== Danio rerio Interleukin enhancer-binding factor 3b (ilf3b) ==

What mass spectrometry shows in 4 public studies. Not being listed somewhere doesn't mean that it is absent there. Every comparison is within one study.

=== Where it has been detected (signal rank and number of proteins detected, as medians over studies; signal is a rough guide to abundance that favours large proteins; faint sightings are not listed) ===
* larva	no. 220 of 6000 (1 study)
* atrium	no. 520 of 5300 (1 study)
* ventricle	no. 560 of 5000 (1 study)
* eye	no. 430 of 2700 (1 study)
* embryo	no. 630 of 1500 (1 study)